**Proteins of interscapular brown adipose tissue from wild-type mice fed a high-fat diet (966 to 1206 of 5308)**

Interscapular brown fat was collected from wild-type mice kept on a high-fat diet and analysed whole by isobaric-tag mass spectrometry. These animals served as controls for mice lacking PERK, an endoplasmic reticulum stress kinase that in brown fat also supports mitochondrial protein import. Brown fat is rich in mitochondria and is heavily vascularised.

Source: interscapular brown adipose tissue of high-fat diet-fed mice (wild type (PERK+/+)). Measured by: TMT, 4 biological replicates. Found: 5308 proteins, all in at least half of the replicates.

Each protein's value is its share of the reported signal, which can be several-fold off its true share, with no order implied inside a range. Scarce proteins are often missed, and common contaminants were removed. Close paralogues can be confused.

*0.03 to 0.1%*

| gene name | accession | protein |
| --- | --- | --- |
| Acat2 | Q8CAY6 | Acetyl-CoA acetyltransferase, cytosolic |
| Acbd5 | Q5XG73 | Acyl-CoA-binding domain-containing protein 5 |
| Acot13 | Q9CQR4 | Acyl-coenzyme A thioesterase 13 |
| Actn1 | Q7TPR4 | Alpha-actinin-1 |
| Actr2 | P61161 | Actin-related protein 2 |
| Add3 | Q9QYB5 | Gamma-adducin |
| Adgrf5 | G5E8Q8 | Adhesion G protein-coupled receptor F5 |
| Agrn | M0QWP1 | M0QWP1_MOUSE Agrin |
| Ahcyl1 | Q80SW1 | S-adenosylhomocysteine hydrolase-like protein 1 |
| Ahsg | P29699 | Alpha-2-HS-glycoprotein |
| Aifm2 | Q8BUE4 | Ferroptosis suppressor protein 1 |
| Aimp1 | P31230 | Aminoacyl tRNA synthase complex-interacting multifunctional protein 1 |
| Akap9 | Q70FJ1 | A-kinase anchor protein 9 |
| Aldh6a1 | Q9EQ20 | Methylmalonate-semialdehyde/malonate-semialdehyde dehydrogenase [acylating], mitochondrial |
| Alpl | P09242 | Alkaline phosphatase, tissue-nonspecific isozyme |
| Amacr | O09174 | Alpha-methylacyl-CoA racemase |
| Ap1m1 | P35585 | AP-1 complex subunit mu-1 |
| Apoh | Q01339 | Beta-2-glycoprotein 1 |
| Arf1 | P84078 | ADP-ribosylation factor 1 |
| Asns | Q61024 | Asparagine synthetase [glutamine-hydrolyzing] |
| Atp1a3 | Q6PIC6 | Sodium/potassium-transporting ATPase subunit alpha-3 |
| Atp5mj | P56379 | ATP synthase F(0) complex subunit j, mitochondrial |
| Auh | Q9JLZ3 | Methylglutaconyl-CoA hydratase, mitochondrial |
| Bin1 | O08539 | Myc box-dependent-interacting protein 1 |
| Bpgm | P15327 | Bisphosphoglycerate mutase |
| Ca4 | Q64444 | Carbonic anhydrase 4 |
| Cacna2d1 | O08532 | Voltage-dependent calcium channel subunit alpha-2/delta-1 |
| Chdh | Q8BJ64 | Choline dehydrogenase, mitochondrial |
| Cmpk1 | Q9DBP5 | UMP-CMP kinase |
| Coasy | Q9DBL7 | Bifunctional coenzyme A synthase |
| Col15a1 | O35206 | Collagen alpha-1(XV) chain |
| Cpn2 | Q9DBB9 | Carboxypeptidase N subunit 2 |
| Cpne3 | Q8BT60 | Copine-3 |
| Cr1l | Q64735 | Complement component receptor 1-like protein |
| Cryl1 | Q99KP3 | Lambda-crystallin homolog |
| Ctps2 | P70303 | CTP synthase 2 |
| Cyc1 | Q9D0M3 | Cytochrome c1, heme protein, mitochondrial |
| Dars2 | Q8BIP0 | Aspartate--tRNA ligase, mitochondrial |
| Ddhd2 | Q80Y98 | Triacylglycerol hydrolase DDHD2 |
| Ddx19a | Q61655 | ATP-dependent RNA helicase DDX19A |
| Ddx39a | Q8VDW0 | ATP-dependent RNA helicase DDX39A |
| Dnaja2 | Q9QYJ0 | DnaJ homolog subfamily A member 2 |
| Dnaja3 | Q99M87 | DnaJ homolog subfamily A member 3, mitochondrial |
| Dnaja4 | Q9JMC3 | DnaJ homolog subfamily A member 4 |
| Dnajc13 | G3X922 | G3X922_MOUSE MCG115602 |
| Dtx3l | Q3UIR3 | E3 ubiquitin-protein ligase DTX3L |
| Dusp3 | Q9D7X3 | Dual specificity protein phosphatase 3 |
| Echdc1 | Q9D9V3 | Ethylmalonyl-CoA decarboxylase |
| Eci2 | Q9WUR2 | Enoyl-CoA delta isomerase 2 |
| Ehd4 | Q9EQP2 | EH domain-containing protein 4 |
| Eif5a | P63242 | Eukaryotic translation initiation factor 5A-1 |
| Eral1 | Q9CZU4 | GTPase Era, mitochondrial |
| Ero1a | Q8R180 | ERO1-like protein alpha |
| Fau | P62862 | Ubiquitin-like FUBI-ribosomal protein eS30 fusion protein |
| Fkbp3 | Q62446 | Peptidyl-prolyl cis-trans isomerase FKBP3 |
| Fmo1 | P50285 | Flavin-containing monooxygenase 1 |
| Fry | E9Q8I9 | Protein furry homolog |
| Gak | Q99KY4 | Cyclin-G-associated kinase |
| Gbp2 | Q9Z0E6 | Guanylate-binding protein 2 |
| Gcdh | Q60759 | Glutaryl-CoA dehydrogenase, mitochondrial |
| Gfm2 | Q8R2Q4 | Ribosome-releasing factor 2, mitochondrial |
| Glg1 | Q61543 | Golgi apparatus protein 1 |
| Gmps | Q3THK7 | GMP synthase [glutamine-hydrolyzing] |
| Gnb4 | P29387 | Guanine nucleotide-binding protein subunit beta-4 |
| Gnpat | P98192 | Dihydroxyacetone phosphate acyltransferase |
| Got1 | P05201 | Aspartate aminotransferase, cytoplasmic |
| Hagh | Q99KB8 | Hydroxyacylglutathione hydrolase, mitochondrial |
| Hars1 | Q61035 | Histidine--tRNA ligase, cytoplasmic |
| Hip1 | Q8VD75 | Huntingtin-interacting protein 1 |
| Hnrnpul1 | Q8VDM6 | Heterogeneous nuclear ribonucleoprotein U-like protein 1 |
| Hrg | Q9ESB3 | Histidine-rich glycoprotein |
| Ik | Q9Z1M8 | Protein Red |
| Ilf2 | Q9CXY6 | Interleukin enhancer-binding factor 2 |
| Inpp1 | P49442 | Inositol polyphosphate 1-phosphatase |
| Itgb1 | P09055 | Integrin beta-1 |
| Itih4 | A6X935 | Inter alpha-trypsin inhibitor, heavy chain 4 |
| Kdsr | Q6GV12 | 3-ketodihydrosphingosine reductase |
| Khdrbs1 | Q60749 | KH domain-containing, RNA-binding, signal transduction-associated protein 1 |
| Kif13b | E9Q4K7 | E9Q4K7_MOUSE Protein Kif13b |
| Kng1 | O08677 | Kininogen-1 |
| Lactb | Q9EP89 | Serine beta-lactamase-like protein LACTB, mitochondrial |
| Lamp2 | P17047 | Lysosome-associated membrane glycoprotein 2 |
| Lamtor2 | Q9JHS3 | Ragulator complex protein LAMTOR2 |
| Lrrc57 | Q9D1G5 | Leucine-rich repeat-containing protein 57 |
| Lrrc59 | Q922Q8 | Leucine-rich repeat-containing protein 59 |
| Maoa | Q64133 | Amine oxidase [flavin-containing] A |
| Map4k4 | P97820 | Mitogen-activated protein kinase kinase kinase kinase 4 |
| Mars1 | Q68FL6 | Methionine--tRNA ligase, cytoplasmic |
| Mat2b | Q99LB6 | Methionine adenosyltransferase 2 subunit beta |
| Me3 | Q8BMF3 | NADP-dependent malic enzyme, mitochondrial |
| Mettl7a1 | Q8C6B0 | Q8C6B0_MOUSE MCG20149, isoform CRA_a |
| Mrpl40 | Q9Z2Q5 | Large ribosomal subunit protein mL40 |
| Mrpl47 | Q8K2Y7 | Large ribosomal subunit protein uL29m |
| Mrps15 | Q9DC71 | Small ribosomal subunit protein uS15m |
| Mtch1 | Q791T5 | Mitochondrial carrier homolog 1 |
| Mtch2 | Q791V5 | Mitochondrial carrier homolog 2 |
| Mtrex | Q9CZU3 | Exosome RNA helicase MTR4 |
| Myo18a | Q9JMH9 | Unconventional myosin-XVIIIa |
| Naprt | Q8CC86 | Nicotinate phosphoribosyltransferase |
| Ndufa12 | Q7TMF3 | NADH dehydrogenase [ubiquinone] 1 alpha subcomplex subunit 12 |
| Ndufs3 | Q9DCT2 | NADH dehydrogenase [ubiquinone] iron-sulfur protein 3, mitochondrial |
| Nenf | Q9CQ45 | Neudesin |
| Nes | Q6P5H2 | Nestin |
| Niban1 | Q3UW53 | Protein Niban 1 |
| Noa1 | Q9JJG9 | Nitric oxide-associated protein 1 |
| Nop56 | Q9D6Z1 | Nucleolar protein 56 |
| Nudt9 | Q8BVU5 | ADP-ribose pyrophosphatase, mitochondrial |
| Nup205 | B9EJ54 | B9EJ54_MOUSE MCG21756, isoform CRA_b |
| Oat | P29758 | Ornithine aminotransferase, mitochondrial |
| Pabpc4 | A3KFU8 | A3KFU8_MOUSE Protein Pabpc4 |
| Pcna | P17918 | Proliferating cell nuclear antigen |
| Pgm3 | Q9CYR6 | Phosphoacetylglucosamine mutase |
| Pgp | Q8CHP8 | Glycerol-3-phosphate phosphatase |
| Plin3 | Q9DBG5 | Perilipin-3 |
| Podxl | Q9R0M4 | Podocalyxin |
| Ppm1a | P49443 | Protein phosphatase 1A |
| Prkaca | P05132 | cAMP-dependent protein kinase catalytic subunit alpha |
| Psma6 | Q9QUM9 | Proteasome subunit alpha type-6 |
| Psmc1 | P62192 | 26S proteasome regulatory subunit 4 |
| Psmd2 | Q8VDM4 | 26S proteasome non-ATPase regulatory subunit 2 |
| Rack1 | P68040 | Small ribosomal subunit protein RACK1 |
| Rcc1 | Q8VE37 | Regulator of chromosome condensation |
| Rmdn1 | Q9DCV4 | Regulator of microtubule dynamics protein 1 |
| Rnf213 | E9Q555 | E3 ubiquitin-protein ligase RNF213 |
| Rpl6 | P47911 | Large ribosomal subunit protein eL6 |
| Rplp2 | P99027 | Large ribosomal subunit protein P2 |
| Rps12 | P63323 | Small ribosomal subunit protein eS12 |
| Rps17 | P63276 | Small ribosomal subunit protein eS17 |
| Rpsa | P14206 | Small ribosomal subunit protein uS2 |
| Sars1 | P26638 | Serine--tRNA ligase, cytoplasmic |
| Sccpdh | Q8R127 | Saccharopine dehydrogenase-like oxidoreductase |
| Scrn3 | Q3TMH2 | Secernin-3 |
| Sdhb | Q9CQA3 | Succinate dehydrogenase [ubiquinone] iron-sulfur subunit, mitochondrial |
| Serpina7 | P61939 | Thyroxine-binding globulin |
| Set | Q9EQU5 | Protein SET |
| Sgpl1 | Q8R0X7 | Sphingosine-1-phosphate lyase 1 |
| Skic2 | Q6NZR5 | Superkiller complex protein 2 |
| Slc1a5 | Q9ESU7 | Q9ESU7_MOUSE Neutral amino acid transporter ASCT2 |
| Slc25a22 | Q9D6M3 | Mitochondrial glutamate carrier 1 |
| Slc25a3 | Q8VEM8 | Solute carrier family 25 member 3 |
| Slk | O54988 | STE20-like serine/threonine-protein kinase |
| Sod3 | O09164 | Extracellular superoxide dismutase [Cu-Zn] |
| Spg7 | Q3ULF4 | Mitochondrial inner membrane m-AAA protease component paraplegin |
| Sri | Q6P069 | Sorcin |
| Stag2 | O35638 | Cohesin subunit SA-2 |
| Stam2 | O88811 | Signal transducing adapter molecule 2 |
| Stim1 | P70302 | Stromal interaction molecule 1 |
| Stk10 | O55098 | Serine/threonine-protein kinase 10 |
| Stxbp3 | Q60770 | Syntaxin-binding protein 3 |
| Supv3l1 | Q80YD1 | ATP-dependent RNA helicase SUPV3L1, mitochondrial |
| Syap1 | Q9D5V6 | Synapse-associated protein 1 |
| Tagln | P37804 | Transgelin |
| Tars1 | Q9D0R2 | Threonine--tRNA ligase 1, cytoplasmic |
| Thop1 | Q8C1A5 | Thimet oligopeptidase |
| Tmed2 | Q9R0Q3 | Transmembrane emp24 domain-containing protein 2 |
| Tmem43 | Q9DBS1 | Transmembrane protein 43 |
| Top1 | Q04750 | DNA topoisomerase 1 |
| Tppp3 | Q9CRB6 | Tubulin polymerization-promoting protein family member 3 |
| Trnt1 | Q8K1J6 | CCA tRNA nucleotidyltransferase 1, mitochondrial |
| Txnrd1 | Q9JMH6 | Thioredoxin reductase 1, cytoplasmic |
| Ube3a | O08759 | Ubiquitin-protein ligase E3A |
| Ubtf | P25976 | Nucleolar transcription factor 1 |
| Ufc1 | Q9CR09 | Ubiquitin-fold modifier-conjugating enzyme 1 |
| Uqcrq | Q9CQ69 | Cytochrome b-c1 complex subunit 8 |
| Usp14 | Q9JMA1 | Ubiquitin carboxyl-terminal hydrolase 14 |
| Vldlr | P98156 | Very low-density lipoprotein receptor |
| Vps26a | P40336 | Vacuolar protein sorting-associated protein 26A |
| Wdr11 | Q8K1X1 | WD repeat-containing protein 11 |

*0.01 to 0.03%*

| symbol | accession | name |
| --- | --- | --- |
| Aak1 | Q3UHJ0 | AP2-associated protein kinase 1 |
| Abcb7 | Q61102 | Iron-sulfur clusters transporter ABCB7, mitochondrial |
| Acad12 | D3Z7X0 | D3Z7X0_MOUSE MCG142036 |
| Afm | O89020 | Afamin |
| Akr1a1 | Q9JII6 | Aldo-keto reductase family 1 member A1 |
| Akr1e2 | Q9DCT1 | 1,5-anhydro-D-fructose reductase |
| Ank1 | Q02357 | Ankyrin-1 |
| Arfgap1 | Q9EPJ9 | ADP-ribosylation factor GTPase-activating protein 1 |
| Arhgap18 | Q8K0Q5 | Rho GTPase-activating protein 18 |
| Arhgef1 | Q61210 | Rho guanine nucleotide exchange factor 1 |
| Atp6v1c1 | Q9Z1G3 | V-type proton ATPase subunit C 1 |
| Blvrb | Q923D2 | Flavin reductase (NADPH) |
| Casp6 | O08738 | Caspase-6 |
| Cox7c | P17665 | Cytochrome c oxidase subunit 7C, mitochondrial |
| Cryz | P47199 | Quinone oxidoreductase |
| Diaph1 | O08808 | Protein diaphanous homolog 1 |
| Dmtn | Q9WV69 | Dematin |
| Dnajb6 | O54946 | DnaJ homolog subfamily B member 6 |
| Dnajc11 | Q5U458 | DnaJ homolog subfamily C member 11 |
| Dstn | Q9R0P5 | Destrin |
| Dync1li1 | Q8R1Q8 | Cytoplasmic dynein 1 light intermediate chain 1 |
| Efnb1 | P52795 | Ephrin-B1 |
| Eif3e | P60229 | Eukaryotic translation initiation factor 3 subunit E |
| Eif3l | Q8QZY1 | Eukaryotic translation initiation factor 3 subunit L |
| Exoc2 | Q9D4H1 | Exocyst complex component 2 |
| Fhl1 | P97447 | Four and a half LIM domains protein 1 |
| Fnbp1 | Q80TY0 | Formin-binding protein 1 |
| Fus | P56959 | RNA-binding protein FUS |
| Gnas | P63094 | Guanine nucleotide-binding protein G(s) subunit alpha isoforms short |
| Gstm5 | P48774 | Glutathione S-transferase Mu 5 |
| Gucy1a1 | Q9ERL9 | Guanylate cyclase soluble subunit alpha-1 |
| H2-D1 | P01899 | H-2 class I histocompatibility antigen, D-B alpha chain |
| H3c1 | P68433 | Histone H3.1 |
| Lama5 | Q61001 | Laminin subunit alpha-5 |
| Lamp1 | P11438 | Lysosome-associated membrane glycoprotein 1 |
| Lman2l | P59481 | VIP36-like protein |
| Lpin1 | Q91ZP3 | Phosphatidate phosphatase LPIN1 |
| Lpp | Q8BFW7 | Lipoma-preferred partner homolog |
| Metap2 | O08663 | Methionine aminopeptidase 2 |
| Mios | Q8VE19 | GATOR2 complex protein MIOS |
| Mtx2 | O88441 | Metaxin-2 |
| Myo1e | E9Q634 | Unconventional myosin-Ie |
| Ndufa2 | Q9CQ75 | NADH dehydrogenase [ubiquinone] 1 alpha subcomplex subunit 2 |
| Ndufs7 | Q9DC70 | NADH dehydrogenase [ubiquinone] iron-sulfur protein 7, mitochondrial |
| Ndufv2 | Q9D6J6 | NADH dehydrogenase [ubiquinone] flavoprotein 2, mitochondrial |
| Paics | Q9DCL9 | Bifunctional phosphoribosylaminoimidazole carboxylase/phosphoribosylaminoimidazole succinocarboxamide synthetase |
| Pecam1 | Q08481 | Platelet endothelial cell adhesion molecule |
| Pgm2 | Q7TSV4 | Phosphopentomutase |
| Ppp5c | Q60676 | Serine/threonine-protein phosphatase 5 |
| Ptprg | Q05909 | Receptor-type tyrosine-protein phosphatase gamma |
| Rala | P63321 | Ras-related protein Ral-A |
| Rangap1 | P46061 | Ran GTPase-activating protein 1 |
| Rock1 | P70335 | Rho-associated protein kinase 1 |
| Rps15a | P62245 | Small ribosomal subunit protein uS8 |
| Rps23 | P62267 | Small ribosomal subunit protein uS12 |
| RTRAF | Q9CQE8 | RNA transcription, translation and transport factor protein |
| Scarb2 | O35114 | Lysosome membrane protein 2 |
| Sec22b | O08547 | Vesicle-trafficking protein SEC22b |
| Sec63 | Q8VHE0 | Translocation protein SEC63 homolog |
| Sf3b3 | Q921M3 | Splicing factor 3B subunit 3 |
| Sgta | Q8BJU0 | Small glutamine-rich tetratricopeptide repeat-containing protein alpha |
| Sh3kbp1 | Q8R550 | SH3 domain-containing kinase-binding protein 1 |
| Slc25a51 | Q5HZI9 | Mitochondrial nicotinamide adenine dinucleotide transporter SLC25A51 |
| Sod1 | P08228 | Superoxide dismutase [Cu-Zn] |
| Sord | Q64442 | Sorbitol dehydrogenase |
| Stxbp1 | O08599 | Syntaxin-binding protein 1 |
| Svs5 | P30933 | Seminal vesicle secretory protein 5 |
| Tfrc | Q62351 | Transferrin receptor protein 1 |
| Timm21 | Q8CCM6 | Mitochondrial import inner membrane translocase subunit Tim21 |
| Txndc5 | Q91W90 | Thioredoxin domain-containing protein 5 |
| Urod | P70697 | Uroporphyrinogen decarboxylase |
| Ywhab | Q9CQV8 | 14-3-3 protein beta/alpha |
| Ywhag | P61982 | 14-3-3 protein gamma |